Arl6ip5, PRA1 family protein 3, Rattus norvegicus

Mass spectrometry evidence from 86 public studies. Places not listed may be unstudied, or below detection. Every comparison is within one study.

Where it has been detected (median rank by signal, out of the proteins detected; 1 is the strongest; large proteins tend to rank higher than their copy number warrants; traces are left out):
- NR8383 cells | no. 280 of 3700 (2 studies, 240 to 310)
- NR8383 macrophages | no. 190 of 1300 (1 study)
- plantaris muscle | no. 220 of 1100 (1 study)
- INS-1E cells | no. 820 of 10000 (1 study)
- skeletal muscle | no. 460 of 2600 (2 studies, 270 to 650)
- blood | no. 340 of 1400 (1 study)
- glomerulus | no. 800 of 6200 (1 study)
- left atrium | no. 780 of 5600 (1 study)
- atrial cardiomyocytes | no. 700 of 4400 (1 study)
- cerebral cortex | no. 700 of 3900 (1 study)
- right atrium | no. 890 of 5700 (1 study)
- oligodendrocyte precursor cells | no. 700 of 3400 (1 study)
- left ventricle | no. 880 of 5400 (1 study)
- cerebellum molecular layer | no. 880 of 5100 (1 study)
- bone marrow mesenchymal stromal cells | no. 1100 of 7300 (1 study)
- lung | no. 960 of 5100 (3 studies, 800 to 1400)
- C6 cells | no. 440 of 1100 (2 studies, 440 to 450)
- right ventricle | no. 1000 of 5300 (1 study)
- heart ventricle | no. 640 of 2100 (1 study)
- muscle | no. 540 of 1400 (1 study)
- kidney tubules | no. 1100 of 5900 (1 study)
- cardiomyocytes | no. 980 of 4000 (3 studies, 980 to 2300)
- spinal cord | no. 1200 of 5500 (4 studies, 320 to 4400)
- cardiac fibroblasts | no. 830 of 2800 (1 study)
- R28 cells | no. 1100 of 4200 (1 study)
- cardiomyocyte-neuron co-culture | no. 840 of 2500 (1 study)
- spleen | no. 880 of 2600 (1 study)
- cortical neurons | no. 990 of 3300 (2 studies, 600 to 1400)
- biotube graft | no. 690 of 1600 (1 study)
- heart | no. 970 of 3100 (12 studies, middle half 690 to 1100)
- skin | no. 510 of 780 (1 study)
- cerebellar white matter | no. 1400 of 4900 (1 study)
- primary hepatocytes | no. 930 of 2200 (1 study)
- brain | no. 1100 of 3000 (8 studies, middle half 760 to 1100)
- astrocytes | no. 970 of 2200 (2 studies, 500 to 1400)
- heart left ventricle | no. 1300 of 3600 (2 studies, 940 to 1600)
- spinal dorsal horn | no. 910 of 1700 (1 study)
- frontal cortex | no. 1700 of 5800 (2 studies, 540 to 2900)
- nucleus accumbens | no. 1800 of 5900 (2 studies, 1600 to 1900)
- cultured neuronal cells | no. 1900 of 6300 (1 study)
- medial amygdala | no. 1600 of 4500 (1 study)
- neocortex | no. 1500 of 3300 (1 study)
- hippocampus | no. 1800 of 4400 (9 studies, middle half 1300 to 2200)
- colon | no. 1200 of 1800 (1 study)
- kidney | no. 2000 of 5100 (5 studies, 1400 to 2200)
- INS-1 832/13 cells | no. 1700 of 3200 (1 study)
- testis | no. 1600 of 3000 (4 studies, 1300 to 2900)
- liver | no. 1500 of 2600 (9 studies, middle half 1400 to 1900)
- cochlea | no. 1400 of 2000 (1 study)
- trigeminal ganglion | no. 2400 of 4800 (1 study)
- INS-1 cells | no. 2600 of 4600 (1 study)
- thymus | no. 2600 of 3800 (1 study)
- neurointermediate lobe of pituitary | no. 3600 of 7400 (2 studies, 3300 to 3900)
- medial prefrontal cortex | no. 2900 of 4500 (1 study)

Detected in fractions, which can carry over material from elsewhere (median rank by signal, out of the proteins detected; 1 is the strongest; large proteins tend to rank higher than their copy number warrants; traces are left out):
- brain, synaptic vesicles | no. 230 of 3200 (1 study)
- INS-1E cells, membranes | no. 560 of 9300 (1 study)
- liver, microsomes | no. 990 of 5400 (1 study)
- L6 myoblasts, membranes | no. 1300 of 6200 (1 study)
- hippocampus, synaptoneurosomes | no. 1100 of 3800 (1 study)
- INS-1E cells, nucleus | no. 2200 of 9300 (1 study)

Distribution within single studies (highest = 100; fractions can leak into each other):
- skeletal muscle 100, brain 31, heart 26, lung 19, down to kidney 7
- skeletal muscle 100, lung 39, kidney 23, testis 15
- fractions of INS-1E cells: membranes 100, whole 63, nucleus 20, cytoplasm 1

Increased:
- angiotumoroid (tumor cells plus microvascular fragments) vs microvascular fragment spheroid — angiotumoroids of primary rat breast tumor cells co-cultured with adipose-derived microvascular fragments in low-attachment culture vs spheroids of rat adipose-derived microvascular fragments grown in low-attachment culture — 1.5-fold (n=4)
- 7-day myotubes vs undifferentiated myoblasts — membrane-enriched fraction of rat L6 myoblast cell line differentiated into myotubes — 1.4-fold (n=3)

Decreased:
- Tbx18 transduction vs GFP transduction — neonatal rat ventricular myocytes in culture — 1.3-fold (n=5)

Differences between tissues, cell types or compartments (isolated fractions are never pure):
- brain vs liver — Rattus norvegicus — 2.7-fold higher (n=3)
- cytoplasm vs total lysate — Rattus norvegicus INS-1E cells — 63-fold lower (n=3)
- nucleus vs total lysate — Rattus norvegicus INS-1E cells — 3.3-fold lower (n=3)
- kidney vs lung — Rattus norvegicus — 2.5-fold lower (n=8, technical repeats)
- liver vs brain — Rattus norvegicus — 3.5-fold lower (n=8, technical repeats)
- lung vs kidney — Rattus norvegicus — 1.6-fold higher (n=4)
- skeletal muscle vs liver, both fresh frozen — Rattus norvegicus — 4.2-fold higher (n=4)
- skeletal muscle vs heart — Rattus norvegicus — 4.4-fold higher (n=8, technical repeats)
- leg muscle vs kidney — Rattus norvegicus — 4.7-fold higher (n=4)